**Cctgamma (T-complex protein 1 subunit gamma) in Drosophila melanogaster**

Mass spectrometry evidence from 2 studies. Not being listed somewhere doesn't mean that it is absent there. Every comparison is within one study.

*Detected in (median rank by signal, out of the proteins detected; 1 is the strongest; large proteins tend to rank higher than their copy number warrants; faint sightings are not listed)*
- female reproductive tract | rank 730 of 1700 (1 study)
- male accessory gland | rank 720 of 1500 (1 study)

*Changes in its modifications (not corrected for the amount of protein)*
- K383 SUMOylation (diGly remnant on lysine) (A4V303): 6xHis-SUMO-TR pull-down vs wild-type control pull-down [ovaries of adult Drosophila melanogaster, Ni-affinity purified and K-GG enriched]: 1000× higher (n=3)